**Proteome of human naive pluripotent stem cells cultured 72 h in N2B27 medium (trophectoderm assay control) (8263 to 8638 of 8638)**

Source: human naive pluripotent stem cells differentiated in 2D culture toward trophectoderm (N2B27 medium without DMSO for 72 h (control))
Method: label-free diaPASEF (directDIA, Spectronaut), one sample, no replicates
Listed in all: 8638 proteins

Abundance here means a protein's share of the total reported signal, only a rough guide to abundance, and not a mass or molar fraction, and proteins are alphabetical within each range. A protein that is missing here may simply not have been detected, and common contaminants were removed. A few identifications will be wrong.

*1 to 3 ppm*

| Symbol | Protein name |
| --- | --- |
| ABLIM2 | Actin-binding LIM protein 2 |
| ACP3 | Prostatic acid phosphatase |
| ACVR2B | Activin receptor type-2B |
| ACYP2 | Acylphosphatase-2 |
| ADAMTSL4 | ADAMTS-like protein 4 |
| ADCK5 | Uncharacterized aarF domain-containing protein kinase 5 |
| ADCY9 | Adenylate cyclase type 9 |
| AKAP7 | A-kinase anchor protein 7 isoform gamma |
| AMMECR1L | AMMECR1-like protein |
| AMPD3 | AMP deaminase 3 |
| ANKDD1A | Ankyrin repeat and death domain-containing protein 1A |
| ANKRD27 | Ankyrin repeat domain-containing protein 27 |
| ANTXR2 | Anthrax toxin receptor 2 |
| APBB1IP | Amyloid beta A4 precursor protein-binding family B member 1-interacting protein |
| APOL2 | Apolipoprotein L2 |
| ARFGEF3 | Brefeldin A-inhibited guanine nucleotide-exchange protein 3 |
| ARHGEF17 | Rho guanine nucleotide exchange factor 17 |
| ARMC12 | Armadillo repeat-containing protein 12 |
| ART5 | Ecto-ADP-ribosyltransferase 5 |
| ARV1 | Protein ARV1 |
| ASTE1 | Single-strand DNA endonuclease ASTE1 |
| ATMIN | ATM interactor |
| ATP23 | Mitochondrial inner membrane protease ATP23 homolog |
| ATP6V1G2 | V-type proton ATPase subunit G 2 |
| ATXN7 | Ataxin-7 |
| B2M | Beta-2-microglobulin |
| BBS7 | BBSome complex member BBS7 |
| BCORL1 | BCL-6 corepressor-like protein 1 |
| BFAR | Bifunctional apoptosis regulator |
| BICRAL | BRD4-interacting chromatin-remodeling complex-associated protein-like |
| BNIP3L | BCL2/adenovirus E1B 19 kDa protein-interacting protein 3-like |
| BORCS7 | BLOC-1-related complex subunit 7 |
| BRIP1 | Fanconi anemia group J protein |
| C11orf52 | Uncharacterized protein C11orf52 |
| C4A/C4B | Complement C4-A |
| C7orf57 | Uncharacterized protein C7orf57 |
| CALCOCO1 | Calcium-binding and coiled-coil domain-containing protein 1 |
| CARD10 | Caspase recruitment domain-containing protein 10 |
| CASD1 | N-acetylneuraminate (7)9-O-acetyltransferase |
| CCDC120 | Coiled-coil domain-containing protein 120 |
| CCDC27 | Coiled-coil domain-containing protein 27 |
| CCDC82 | Coiled-coil domain-containing protein 82 |
| CCNF | Cyclin-F |
| CDKL5 | Cyclin-dependent kinase-like 5 |
| CEP295 | Centrosomal protein of 295 kDa |
| CES1P1 | Putative inactive carboxylesterase 4 |
| CFAP410 | Cilia- and flagella-associated protein 410 |
| CLMN | Calmin |
| CNST | Consortin |
| CNTNAP1 | Contactin-associated protein 1 |
| CNTRL | Centriolin |
| CNTROB | Centrobin |
| COL14A1 | Collagen alpha-1(XIV) chain |
| COL6A2 | Collagen alpha-2(VI) chain |
| CPEB3 | Cytoplasmic polyadenylation element-binding protein 3 |
| CRACD | Capping protein-inhibiting regulator of actin dynamics |
| CRISPLD1 | Cysteine-rich secretory protein LCCL domain-containing 1 |
| DCAF16 | DDB1- and CUL4-associated factor 16 |
| DCDC2 | Doublecortin domain-containing protein 2 |
| DCLRE1C | Protein artemis |
| DDB2 | DNA damage-binding protein 2 |
| DEDD | Death effector domain-containing protein |
| DEF8 | Differentially expressed in FDCP 8 homolog |
| DGCR2 | Integral membrane protein DGCR2/IDD |
| DHRS3 | Short-chain dehydrogenase/reductase 3 |
| DIP2C | Disco-interacting protein 2 homolog C |
| DISC1 | Disrupted in schizophrenia 1 protein |
| DMTF1 | Cyclin-D-binding Myb-like transcription factor 1 |
| DOP1A | Protein DOP1A |
| DTX4 | E3 ubiquitin-protein ligase DTX4 |
| DUS4L | tRNA-dihydrouridine(20a/20b) synthase [NAD(P)+]-like |
| DYNC2I1 | Cytoplasmic dynein 2 intermediate chain 1 |
| E2F3 | Transcription factor E2F3 |
| EFNA1 | Ephrin-A1 |
| EIF2AK1 | Eukaryotic translation initiation factor 2-alpha kinase 1 |
| ELF4 | ETS-related transcription factor Elf-4 |
| EMILIN2 | EMILIN-2 |
| EPHX4 | Epoxide hydrolase 4 |
| EXPH5 | Exophilin-5 |
| FAAH2 | Fatty-acid amide hydrolase 2 |
| FARP2 | FERM, ARHGEF and pleckstrin domain-containing protein 2 |
| FASTK | Fas-activated serine/threonine kinase |
| FBLN2 | Fibulin-2 |
| FGD5 | FYVE, RhoGEF and PH domain-containing protein 5 |
| FIGN | Fidgetin |
| FIGNL2 | Fidgetin-like protein 2 |
| FKBP14 | Peptidyl-prolyl cis-trans isomerase FKBP14 |
| FOLH1/FOLH1B | Glutamate carboxypeptidase 2 |
| FOXO4 | Forkhead box protein O4 |
| GLCCI1 | Glucocorticoid-induced transcript 1 protein |
| GLI2 | Zinc finger protein GLI2 |
| GNA14 | Guanine nucleotide-binding protein subunit alpha-14 |
| GPR143 | G-protein coupled receptor 143 |
| GPRIN1 | G protein-regulated inducer of neurite outgrowth 1 |
| GRK3 | G protein-coupled receptor kinase 3 |
| GTF3A | Transcription factor IIIA |
| GTF3C6 | General transcription factor 3C polypeptide 6 |
| HAUS1 | HAUS augmin-like complex subunit 1 |
| HELB | DNA helicase B |
| HEXD | Hexosaminidase D |
| HINT2 | Adenosine 5'-monophosphoramidase HINT2 |
| ICA1L | Islet cell autoantigen 1-like protein |
| IFNGR1 | Interferon gamma receptor 1 |
| IFT140 | Intraflagellar transport protein 140 homolog |
| IFT52 | Intraflagellar transport protein 52 homolog |
| IFT81 | Intraflagellar transport protein 81 homolog |
| IFT88 | Intraflagellar transport protein 88 homolog |
| IL17RA | Interleukin-17 receptor A |
| IL17RD | Interleukin-17 receptor D |
| INIP | SOSS complex subunit C |
| IRF9 | Interferon regulatory factor 9 |
| IRX2 | Iroquois-class homeodomain protein IRX-2 |
| ITGB3 | Integrin beta-3 |
| ITGB3BP | Centromere protein R |
| KCNAB2 | Voltage-gated potassium channel subunit beta-2 |
| KDM6B | Lysine-specific demethylase 6B |
| KDM7A | Lysine-specific demethylase 7A |
| KIAA0586 | Protein TALPID3 |
| KIAA0753 | Protein moonraker |
| KLHL24 | Kelch-like protein 24 |
| KLHL5 | Kelch-like protein 5 |
| KNDC1 | Kinase non-catalytic C-lobe domain-containing protein 1 |
| LDHC | L-lactate dehydrogenase C chain |
| LIPT1 | Lipoyl amidotransferase LIPT1, mitochondrial |
| LMO7 | LIM domain only protein 7 |
| LRRC28 | Leucine-rich repeat-containing protein 28 |
| LRRC8B | Volume-regulated anion channel subunit LRRC8B |
| LSM10 | U7 snRNA-associated Sm-like protein LSm10 |
| LTBR | Tumor necrosis factor receptor superfamily member 3 |
| MAP2K5 | Dual specificity mitogen-activated protein kinase kinase 5 |
| MCF2L | Guanine nucleotide exchange factor DBS |
| MDM4 | Protein Mdm4 |
| MEX3D | RNA-binding protein MEX3D |
| MFSD9 | Major facilitator superfamily domain-containing protein 9 |
| MMACHC | Cyanocobalamin reductase / alkylcobalamin dealkylase |
| MMP9 | Matrix metalloproteinase-9 |
| MSANTD2 | Myb/SANT-like DNA-binding domain-containing protein 2 |
| MSL3 | MSL complex subunit 3 |
| MXRA5 | Matrix-remodeling-associated protein 5 |
| MYMX | Protein myomixer |
| MYO5C | Unconventional myosin-Vc |
| NACAD | NAC-alpha domain-containing protein 1 |
| NCALD | Neurocalcin-delta |
| NCOA7 | Nuclear receptor coactivator 7 |
| NDST2 | Bifunctional heparan sulfate N-deacetylase/N-sulfotransferase 2 |
| NGFR | Tumor necrosis factor receptor superfamily member 16 |
| NHS | Actin remodeling regulator NHS |
| NHSL2 | NHS-like protein 2 |
| NIN | Ninein |
| NIPA2 | Magnesium transporter NIPA2 |
| NKD2 | Protein naked cuticle homolog 2 |
| NPNT | Nephronectin |
| NR1H3 | Oxysterols receptor LXR-alpha |
| NR3C1 | Glucocorticoid receptor |
| NRP2 | Neuropilin-2 |
| NUDT7 | Peroxisomal coenzyme A diphosphatase NUDT7 |
| NYNRIN | Protein NYNRIN |
| OTOGL | Otogelin-like protein |
| OXR1 | Oxidation resistance protein 1 |
| P2RX4 | P2X purinoceptor 4 |
| P4HTM | Transmembrane prolyl 4-hydroxylase |
| PARP9 | Protein mono-ADP-ribosyltransferase PARP9 |
| PCDHGA9 | Protocadherin gamma-A9 |
| PCSK1 | Neuroendocrine convertase 1 |
| PDE1B | Dual specificity calcium/calmodulin-dependent 3',5'-cyclic nucleotide phosphodiesterase 1B |
| PEX11G | Peroxisomal membrane protein 11C |
| PEX2 | Peroxisome biogenesis factor 2 |
| PEX7 | Peroxisomal targeting signal 2 receptor |
| PHF19 | PHD finger protein 19 |
| PHF21A | PHD finger protein 21A |
| PIGG | GPI ethanolamine phosphate transferase 2, catalytic subunit |
| PIGX | GPI alpha-1,4-mannosyltransferase I, stabilizing subunit |
| PITX2 | Pituitary homeobox 2 |
| PLCB4 | 1-phosphatidylinositol 4,5-bisphosphate phosphodiesterase beta-4 |
| PLEK2 | Pleckstrin-2 |
| PLEKHG2 | Pleckstrin homology domain-containing family G member 2 |
| PLEKHG4B | Pleckstrin homology domain-containing family G member 4B |
| PLEKHH3 | Pleckstrin homology domain-containing family H member 3 |
| PLXDC2 | Plexin domain-containing protein 2 |
| PLXNB1 | Plexin-B1 |
| PM20D2 | Xaa-Arg dipeptidase |
| PNMA2 | Paraneoplastic antigen Ma2 |
| POLK | DNA polymerase kappa |
| PPP1R12B | Protein phosphatase 1 regulatory subunit 12B |
| PPP1R2C | Protein phosphatase inhibitor 2 family member C |
| PPP1R9A | Neurabin-1 |
| PRSS23 | Serine protease 23 |
| PTGR3 | Prostaglandin reductase 3 |
| PTPN3 | Tyrosine-protein phosphatase non-receptor type 3 |
| PTPRN | Receptor-type tyrosine-protein phosphatase-like N |
| PTPRZ1 | Receptor-type tyrosine-protein phosphatase zeta |
| R3HDM2 | R3H domain-containing protein 2 |
| RABEP1 | Rab GTPase-binding effector protein 1 |
| RADIL | Ras-associating and dilute domain-containing protein |
| RBM48 | RNA-binding protein 48 |
| RFTN1 | Raftlin |
| RGS12 | Regulator of G-protein signaling 12 |
| RIN1 | Ras and Rab interactor 1 |
| RIN3 | Ras and Rab interactor 3 |
| RMDN2 | Regulator of microtubule dynamics protein 2 |
| RMND5B | E3 ubiquitin-protein transferase RMND5B |
| RNASEL | 2-5A-dependent ribonuclease |
| RNF145 | RING finger protein 145 |
| RNF146 | E3 ubiquitin-protein ligase RNF146 |
| SARG | Specifically androgen-regulated gene protein |
| SCRN3 | Secernin-3 |
| SDK2 | Protein sidekick-2 |
| SEMA3A | Semaphorin-3A |
| SEMA3F | Semaphorin-3F |
| SENP7 | Sentrin-specific protease 7 |
| SERPINE1 | Plasminogen activator inhibitor 1 |
| SERPINF1 | Pigment epithelium-derived factor |
| SGCE | Epsilon-sarcoglycan |
| SGSM3 | Small G protein signaling modulator 3 |
| SH2B2 | SH2B adapter protein 2 |
| SKI | Ski oncogene |
| SLC12A3 | Solute carrier family 12 member 3 |
| SLC15A1 | Solute carrier family 15 member 1 |
| SLC25A21 | Mitochondrial 2-oxodicarboxylate carrier |
| SLC27A1 | Long-chain fatty acid transport protein 1 |
| SLC36A1 | Proton-coupled amino acid transporter 1 |
| SLC41A3 | Solute carrier family 41 member 3 |
| SLC45A4 | Solute carrier family 45 member 4 |
| SLC7A4 | Cationic amino acid transporter 4 |
| SLF2 | SMC5-SMC6 complex localization factor protein 2 |
| SMTNL2 | Smoothelin-like protein 2 |
| SMUG1 | Single-strand selective monofunctional uracil DNA glycosylase |
| SNCA | Alpha-synuclein |
| SNX25 | Sorting nexin-25 |
| SOS2 | Son of sevenless homolog 2 |
| SP100 | Nuclear autoantigen Sp-100 |
| SPOP | Speckle-type POZ protein |
| SREBF1 | Sterol regulatory element-binding protein 1 |
| SRPX | Sushi repeat-containing protein SRPX |
| STARD13 | StAR-related lipid transfer protein 13 |
| STARD5 | StAR-related lipid transfer protein 5 |
| STK36 | Serine/threonine-protein kinase 36 |
| SUPT20HL2 | Transcription factor SPT20 homolog-like 2 |
| SWT1 | Transcriptional protein SWT1 |
| SYDE2 | Rho GTPase-activating protein SYDE2 |
| SYN1 | Synapsin-1 |
| SYT7 | Synaptotagmin-7 |
| TAB3 | TGF-beta-activated kinase 1 and MAP3K7-binding protein 3 |
| TANGO2 | Transport and Golgi organization protein 2 homolog |
| TBC1D2 | TBC1 domain family member 2A |
| TBCCD1 | TBCC domain-containing protein 1 |
| TBXT | T-box transcription factor T |
| TCHP | Trichoplein keratin filament-binding protein |
| TECPR1 | Tectonin beta-propeller repeat-containing protein 1 |
| TET2 | Methylcytosine dioxygenase TET2 |
| TGDS | dTDP-D-glucose 4,6-dehydratase |
| THSD4 | Thrombospondin type-1 domain-containing protein 4 |
| TIMP2 | Metalloproteinase inhibitor 2 |
| TMCO6 | Transmembrane and coiled-coil domain-containing protein 6 |
| TMEM132A | Transmembrane protein 132A |
| TMUB2 | Transmembrane and ubiquitin-like domain-containing protein 2 |
| TNFAIP1 | BTB/POZ domain-containing adapter for CUL3-mediated RhoA degradation protein 2 |
| TNFRSF10C | Tumor necrosis factor receptor superfamily member 10C |
| TNFRSF1A | Tumor necrosis factor receptor superfamily member 1A |
| TNFRSF21 | Tumor necrosis factor receptor superfamily member 21 |
| TNIK | TRAF2 and NCK-interacting protein kinase |
| TNK1 | Non-receptor tyrosine-protein kinase TNK1 |
| TNRC6C | Trinucleotide repeat-containing gene 6C protein |
| TOB2 | Protein Tob2 |
| TP63 | Tumor protein 63 |
| TRAF3IP1 | TRAF3-interacting protein 1 |
| TRIB3 | Tribbles homolog 3 |
| TRIM39 | E3 ubiquitin-protein ligase TRIM39 |
| TTC9 | Tetratricopeptide repeat protein 9A |
| TUBD1 | Tubulin delta chain |
| TUSC1 | Tumor suppressor candidate gene 1 protein |
| TXNDC16 | Thioredoxin domain-containing protein 16 |
| UGT8 | 2-hydroxyacylsphingosine 1-beta-galactosyltransferase |
| UPF3A | Regulator of nonsense transcripts 3A |
| USP12 | Ubiquitin carboxyl-terminal hydrolase 12 |
| USP35 | Ubiquitin carboxyl-terminal hydrolase 35 |
| USP44 | Ubiquitin carboxyl-terminal hydrolase 44 |
| USP53 | Ubiquitin carboxyl-terminal hydrolase 53 |
| USP54 | Ubiquitin carboxyl-terminal hydrolase 54 |
| USP6NL | USP6 N-terminal-like protein |
| WDR19 | WD repeat-containing protein 19 |
| WDR53 | WD repeat-containing protein 53 |
| WNT6 | Protein Wnt-6 |
| XYLB | Xylulose kinase |
| YPEL2 | Protein yippee-like 2 |
| ZBTB25 | Zinc finger and BTB domain-containing protein 25 |
| ZC3H6 | Zinc finger CCCH domain-containing protein 6 |
| ZFP42 | Zinc finger protein 42 homolog |
| ZFP82 | Zinc finger protein 82 homolog |
| ZKSCAN8 | Zinc finger protein with KRAB and SCAN domains 8 |
| ZMIZ2 | Zinc finger MIZ domain-containing protein 2 |
| ZNF107 | Zinc finger protein 107 |
| ZNF134 | Zinc finger protein 134 |
| ZNF184 | Zinc finger protein 184 |
| ZNF202 | Zinc finger protein 202 |
| ZNF239 | Zinc finger protein 239 |
| ZNF302 | Zinc finger protein 302 |
| ZNF316 | Zinc finger protein 316 |
| ZNF354A | Zinc finger protein 354A |
| ZNF407 | Zinc finger protein 407 |
| ZNF408 | Zinc finger protein 408 |
| ZNF420 | Zinc finger protein 420 |
| ZNF423 | Zinc finger protein 423 |
| ZNF445 | Zinc finger protein 445 |
| ZNF460 | Zinc finger protein 460 |
| ZNF513 | Zinc finger protein 513 |
| ZNF526 | Zinc finger protein 526 |
| ZNF569 | Zinc finger protein 569 |
| ZNF629 | Zinc finger protein 629 |
| ZNF664 | Zinc finger protein 664 |
| ZNF682 | Zinc finger protein 682 |
| ZNF696 | Zinc finger protein 696 |
| ZNF703 | Zinc finger protein 703 |
| ZNF723 | Zinc finger protein 723 |
| ZNF771 | Zinc finger protein 771 |
| ZNF823 | Zinc finger protein 823 |
| ZNF84 | Zinc finger protein 84 |
| ZNF865 | Zinc finger protein 865 |
| ZSWIM8 | Zinc finger SWIM domain-containing protein 8 |

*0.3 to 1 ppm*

| Gene | Protein name |
| --- | --- |
| ANO8 | Anoctamin-8 |
| ARHGAP23 | Rho GTPase-activating protein 23 |
| BBS9 | Protein PTHB1 |
| CCHCR1 | Coiled-coil alpha-helical rod protein 1 |
| CCSER2 | Serine-rich coiled-coil domain-containing protein 2 |
| CEP290 | Centrosomal protein of 290 kDa |
| CEP72 | Centrosomal protein of 72 kDa |
| CPZ | Carboxypeptidase Z |
| CREB3L4 | Cyclic AMP-responsive element-binding protein 3-like protein 4 |
| CUL9 | Cullin-9 |
| DNAH7 | Dynein axonemal heavy chain 7 |
| DSG3 | Desmoglein-3 |
| EFEMP1 | EGF-containing fibulin-like extracellular matrix protein 1 |
| ETAA1 | Ewing's tumor-associated antigen 1 |
| EVI5L | EVI5-like protein |
| FBN3 | Fibrillin-3 |
| FGF13 | Fibroblast growth factor 13 |
| GAL3ST4 | Galactose-3-O-sulfotransferase 4 |
| KIZ | Centrosomal protein kizuna |
| LTBP1 | Latent-transforming growth factor beta-binding protein 1 |
| MFAP3 | Microfibril-associated glycoprotein 3 |
| MORC4 | MORC family CW-type zinc finger protein 4 |
| MTF1 | Metal regulatory transcription factor 1 |
| NEBL | Nebulette |
| NECTIN4 | Nectin-4 |
| PCDH18 | Protocadherin-18 |
| PMF1 | Polyamine-modulated factor 1 |
| RADX | RPA-related protein RADX |
| RANBP17 | Ran-binding protein 17 |
| RNLS | Renalase |
| RTKN2 | Rhotekin-2 |
| SAMD12 | Sterile alpha motif domain-containing protein 12 |
| SCLT1 | Sodium channel and clathrin linker 1 |
| SCUBE2 | Signal peptide, CUB and EGF-like domain-containing protein 2 |
| SYTL4 | Synaptotagmin-like protein 4 |
| TANC2 | Protein TANC2 |
| TGFB1 | Transforming growth factor beta-1 proprotein |
| TINAGL1 | Tubulointerstitial nephritis antigen-like |
| TMLHE | Trimethyllysine dioxygenase, mitochondrial |
| TPST1 | Protein-tyrosine sulfotransferase 1 |
| TRPV4 | Transient receptor potential cation channel subfamily V member 4 |
| TTC12 | Tetratricopeptide repeat protein 12 |
| VLDLR | Very low-density lipoprotein receptor |
| ZKSCAN4 | Zinc finger protein with KRAB and SCAN domains 4 |
| ZNF2 | Zinc finger protein 2 |
| ZNF211 | Zinc finger protein 211 |
| ZNF304 | Zinc finger protein 304 |
| ZNF557 | Zinc finger protein 557 |
| ZNF678 | Zinc finger protein 678 |
| ZNF805 | Zinc finger protein 805 |
| ZUP1 | Zinc finger-containing ubiquitin peptidase 1 |

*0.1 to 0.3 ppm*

| Symbol | Description |
| --- | --- |
| BHMT2 | S-methylmethionine--homocysteine S-methyltransferase BHMT2 |
| BSN | Protein bassoon |
| CRYL1 | Lambda-crystallin homolog |
| DGKH | Diacylglycerol kinase eta |
| ITPRID2 | Protein ITPRID2 |
| YAF2 | YY1-associated factor 2 |